# Mcm3ap, Germinal-center associated nuclear protein in Mus musculus

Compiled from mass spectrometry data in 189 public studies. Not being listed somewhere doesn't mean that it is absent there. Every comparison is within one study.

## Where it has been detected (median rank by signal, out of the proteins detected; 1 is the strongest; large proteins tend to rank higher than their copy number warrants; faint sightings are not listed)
  blood myeloid cells  no. 1200 of 6000 (1 study)
  B16-F10 cells  no. 1500 of 7400 (1 study)
  Hepa 1-6 cells  no. 1700 of 7800 (1 study)
  primary neurons  no. 1900 of 9200 (1 study)
  embryo head  no. 1800 of 7400 (1 study)
  lymph node T cells  no. 1900 of 7000 (1 study)
  naive CD4+ T cells  no. 1500 of 4200 (2 studies, 1400 to 1600)
  Th2 cells  no. 2000 of 7200 (2 studies, 1800 to 2300)
  KP-1 cells  no. 1600 of 3600 (1 study)
  activated CD4+ T cells  no. 1800 of 4600 (2 studies, 1500 to 2000)
  podocytes  no. 2300 of 7400 (1 study)
  fetal liver HSPCs  no. 1700 of 3800 (1 study)
  B cells  no. 2300 of 6800 (2 studies, 1200 to 3500)
  CD4+ T cells  no. 2400 of 7100 (6 studies, 2000 to 4200)
  ML-1 cells  no. 2400 of 7000 (1 study)
  blood progenitor cells  no. 2700 of 8300 (1 study)
  cortical GFP-negative cells  no. 2000 of 4700 (1 study)
  spermatocytes  no. 2600 of 7000 (1 study)
  spinal cord macrophages  no. 2900 of 8400 (1 study)
  spermatogonia  no. 2500 of 5900 (2 studies, 2300 to 2600)
  T cells  no. 2500 of 6100 (3 studies, 2200 to 3900)
  CGR8 cells  no. 2500 of 6000 (1 study)
  late 1-cell embryo  no. 2500 of 5200 (2 studies, 2200 to 2700)
  colon epithelial cells  no. 2800 of 6800 (3 studies, 2100 to 3100)
  MH22a cells  no. 2700 of 6300 (1 study)
  pluripotent stem cells  no. 2900 of 7000 (1 study)
  activated B cells  no. 3100 of 7800 (2 studies, 3000 to 3200)
  embryonic stem cells  no. 2600 of 5100 (22 studies, middle half 1800 to 2900)
  glomeruli  no. 3700 of 9700 (1 study)
  head  no. 2800 of 5800 (1 study)
  spleen B cells  no. 2900 of 5900 (2 studies, 2800 to 2900)
  KPK cells  no. 2300 of 3700 (1 study)
  MIN6 cells  no. 3500 of 8300 (1 study)
  gastruloids  no. 2800 of 5000 (1 study)
  embryo  no. 2900 of 5400 (2 studies, 2700 to 3000)
  anterior presomitic mesoderm  no. 3400 of 7500 (1 study)
  naive CD8+ T cells  no. 2700 of 4700 (2 studies, 2300 to 3100)
  somites  no. 3400 of 7500 (1 study)
  natural killer cells  no. 2700 of 4600 (1 study)
  microglia  no. 3300 of 7000 (5 studies, 1900 to 5400)
  hepatoma cells  no. 3700 of 8600 (1 study)
  forebrain  no. 3400 of 7600 (1 study)
  E0771 cells  no. 3100 of 6000 (1 study)
  retinal progenitor cells  no. 2700 of 4700 (1 study)
  MII oocytes  no. 2900 of 5200 (2 studies, 2500 to 3300)
  retina  no. 3400 of 7300 (3 studies, 3100 to 4000)
  cytotoxic T cells  no. 3300 of 6600 (5 studies, 3000 to 3600)
  posterior presomitic mesoderm  no. 3500 of 7400 (1 study)
  muscle stem cells  no. 3200 of 5900 (2 studies, 2400 to 4000)
  immortalized macrophages  no. 2900 of 4900 (1 study)
  NIH-3T3 cells  no. 3400 of 6800 (2 studies, 3300 to 3600)
  Th17 cells  no. 3300 of 6000 (1 study)
  γδT17 cells  no. 3300 of 6100 (1 study)
  bone marrow-derived macrophages  no. 3800 of 7800 (3 studies, 2500 to 5300)
  LM3 cells  no. 3200 of 5800 (1 study)
  hepatocytes  no. 3600 of 7100 (2 studies, 3400 to 3800)
  mIMCD-3 cells  no. 3100 of 5100 (2 studies, 2400 to 3700)
  round spermatids  no. 3600 of 7000 (1 study)
  AML cells  no. 3300 of 5600 (1 study)
  embryonic fibroblasts  no. 3700 of 6900 (9 studies, middle half 3100 to 4300)
  Neuro-2a cells  no. 3700 of 7200 (2 studies, 3300 to 4200)
  small intestine epithelium  no. 3100 of 4900 (1 study)
  CD8+ T cells  no. 3700 of 6800 (9 studies, middle half 2600 to 4100)
  colon epithelium (Mus musculus with Citrobacter rodentium)  no. 3600 of 6300 (1 study)
  fibroblasts  no. 3700 of 6400 (2 studies, 2600 to 4800)
  bone marrow inflammatory monocytes  no. 3800 of 6700 (1 study)
  C2C12 cells  no. 4000 of 7200 (1 study)
  forebrain excitatory neurons  no. 3200 of 4700 (1 study)
  MutuDC cells  no. 3800 of 6400 (1 study)
  tenocytes  no. 3800 of 6200 (1 study)
  kidney glomerulus  no. 4600 of 8800 (1 study)
  neocortex  no. 3500 of 5100 (1 study)
  immortalized bone marrow-derived macrophages  no. 3700 of 5600 (2 studies, 3300 to 4000)
  thymus  no. 4400 of 8000 (1 study)
  MEF cells  no. 3600 of 5100 (1 study)
  cerebellum  no. 3900 of 6000 (1 study)
  brain endothelial cells  no. 3700 of 5500 (1 study)
  mast cells  no. 4100 of 6600 (1 study)
  liver  no. 3900 of 5700 (5 studies, 3400 to 4400)
  astrocytes  no. 4100 of 6200 (1 study)
  Ba/F3 cells  no. 3900 of 5700 (1 study)
  kidney  no. 4700 of 8100 (4 studies, 4500 to 5400)
  cortical neurons  no. 4300 of 6500 (4 studies, 3500 to 4800)
  liver sinusoidal endothelial cells  no. 4300 of 6500 (1 study)
  BV-2 cells  no. 4500 of 7100 (2 studies, 3800 to 5200)
  lung fibroblasts  no. 4500 of 7100 (1 study)
  spinal cord  no. 4500 of 6900 (1 study)
  brain  no. 5300 of 9400 (3 studies, 3500 to 6100)
  intestinal epithelial cells  no. 4600 of 7300 (1 study)
  IMG microglial cells  no. 4900 of 7700 (2 studies, 4200 to 5500)
  lung  no. 4500 of 6600 (5 studies, 3300 to 6700)
  hematopoietic progenitor cells  no. 4500 of 6600 (1 study)
  ovary  no. 5000 of 7900 (1 study)
  pancreatic islets  no. 5200 of 8500 (2 studies, 5100 to 5300)
  striatum  no. 5400 of 8800 (1 study)
  visceral adipose tissue  no. 5500 of 8700 (1 study)
  subcutaneous adipose tissue  no. 5500 of 8700 (1 study)
  testis  no. 5600 of 8900 (2 studies, 4200 to 6900)
  colon  no. 5100 of 7500 (1 study)
  spleen  no. 5500 of 8600 (3 studies, 4500 to 5800)
  cerebral cortex  no. 5700 of 8600 (1 study)

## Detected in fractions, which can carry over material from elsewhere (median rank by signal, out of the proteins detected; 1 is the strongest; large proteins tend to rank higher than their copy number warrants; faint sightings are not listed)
  pluripotent stem cells, chromatin  no. 600 of 5600 (1 study)
  liver, pericentric heterochromatin  no. 530 of 2100 (1 study)
  embryonic stem cells, chromatin  no. 690 of 3500 (5 studies, 400 to 830)
  early differentiated embryonic stem cells, chromatin  no. 770 of 4200 (1 study)
  brain, pericentric heterochromatin  no. 660 of 2800 (1 study)
  epiblast stem cells, chromatin  no. 930 of 4000 (1 study)
  C2C12 cells, nucleus  no. 1300 of 5800 (1 study)
  bone marrow, membranes  no. 1800 of 8500 (1 study)
  embryonic stem cells, nucleus  no. 1800 of 6700 (1 study)

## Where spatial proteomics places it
  nucleus, non-chromatin  E14TG2a cells
  nucleus  liver

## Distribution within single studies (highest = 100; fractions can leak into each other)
  late 1-cell embryo 100, MII oocytes 83, blastocyst 82, 8-cell embryo 48, down to 4-cell embryo 29
  microglia 100, BV-2 cells 30, cultured microglia 7
  fractions of neural stem cells: nucleus 100, whole 68, cytosol 16

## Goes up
  anti-IgM + anti-CD40 + IL-4 (40 h) vs naive [B cells purified from lymph nodes of adult C57BL/6 mice]: 1.6-fold (n=3)
  anti-IgM + IL-4 (40 h) vs naive [B cells purified from lymph nodes of adult C57BL/6 mice]: 1.5-fold (n=3)
  8 weeks vs 4 weeks of age [brain of C57BL/6J mice]: 1.8-fold (n=10)
  CYLD-deficient vs wild-type, day 4 of reprogramming [mouse embryonic fibroblasts and early iPSC colonies during reprogramming with Yamanaka factors]: 1.6-fold (n=3)
  Clpp knockout vs control, both with non-targeting siRNA [immortalized mouse embryonic fibroblasts]: quantified only in CLPP KO (n=3)
  Lonp1 siRNA knockdown (48 h) vs non-targeting siRNA [immortalized mouse embryonic fibroblasts]: quantified only in LONP1 KD (n=3)
  Clpp knockout plus Lonp1 knockdown vs control [immortalized mouse embryonic fibroblasts]: quantified only in CLPP KO + LONP1 KD (n=3)

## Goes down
  Compound 27 Elovl1 inhibitor (7 days) vs vehicle [membrane fraction of bone marrow cells from INR leukemic mice co-cultured with bone marrow endothelial cells]: 1.9-fold (n=3)
  DSS colitis day 38 vs healthy [decellularized extracellular matrix of colon from mice]: 2.3-fold (n=5)
  cycloheximide (9 h) vs untreated (9 h) [cultured early preimplantation embryos of mice]: 2.8-fold (n=2)
  cycloheximide (12 h) vs untreated (12 h) [cultured early preimplantation embryos of mice]: 3.6-fold (n=2)
  Lonp1 siRNA knockdown vs non-targeting siRNA, both in Clpp knockout cells [immortalized mouse embryonic fibroblasts]: 2.1-fold (n=3)
  120 h vs 0 h [mouse embryonic stem cell-derived gastruloids]: 1.7-fold (n=3)
  medium from Atg7 knockout adipocytes vs medium from wild type adipocytes, both on high-fat diet [medium conditioned for 24 h by gonadal white adipose tissue adipocytes from high-fat-diet-fed mice]: 1.7-fold (n=4)
  LPS (6 h) vs untreated [immortalized mouse macrophages (wild type)]: 2.1-fold (n=3)
  late 2-cell embryo vs late 1-cell embryo [mouse oocytes and preimplantation embryos]: 2.7-fold (n=3)
  hepatocyte Tsc1 knockout with RagA GTP vs wild type [livers of adult female mice after 24 h fasting]: 1.3-fold (n=4)
  IL-4 and IL-33 vs untreated [cultured primary mouse mast cells]: 1.9-fold (n=4)
  IgE, IL-4 and IL-33 vs untreated [cultured primary mouse mast cells]: 2.2-fold (n=4)
  4F mini-oocytes (day 21) vs in vivo fully grown oocytes [oocyte-like cells (mini-oocytes) induced in culture from mouse embryonic stem cells vs fully grown oocytes collected from ovaries of mice]: 1.6-fold (n=3)
  round spermatids vs late diplotene spermatocytes [sorted male germ cells from mouse testis]: 1.5-fold (n=3)

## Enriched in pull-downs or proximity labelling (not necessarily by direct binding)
  BirA*-LSD1 pull-down vs BirA*-NLS, retinoic acid for 66 h [streptavidin pull-downs from mouse embryonic stem cells stably expressing BirA* fusion proteins]: 10-fold (n=4)
  FLAG-Eif4a2 PTC pull-down vs empty FLAG vector [anti-FLAG pull-downs from Eif4a2-knockout mouse embryonic stem cells]: quantified only in Eif4a2 PTC (n=3)

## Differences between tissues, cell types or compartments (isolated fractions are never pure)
  liver vs brain [Mus musculus]: 1.3-fold higher (n=2)
  nucleus vs cytosol [mouse neural stem cells]: 5.3-fold higher (n=4)

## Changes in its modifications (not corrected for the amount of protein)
  S1368 phosphorylation (Q9WUU9): 4OHT induction of cRAF-ErT2 (2 h) vs non-induced, both with DMSO [Erk1-knockout, Erk2-null mouse embryonic stem cells expressing analogue-sensitive Erk2 Q103A and inducible cRAF-ErT2]: 1.6-fold higher (n=3)
  S295 phosphorylation (Q9WUU9): pilocarpine-induced status epilepticus vs mock treatment, both 4 h after, diazepam given to both [hippocampus of adult male C57BL/6N mice]: 1.4-fold lower (n=4)
  S531 phosphorylation (Q9WUU9): BCNU and auranofin (2 h) vs untreated, both stimulated with insulin [3T3-L1 adipocytes differentiated in culture from fibroblasts]: 3-fold higher (n=4)
  S531 phosphorylation (Q9WUU9): quizartinib (24 h) vs untreated [mouse Ba/F3 cells expressing FLT3-ITD with the insertion in the juxtamembrane domain]: 1.8-fold lower (n=4)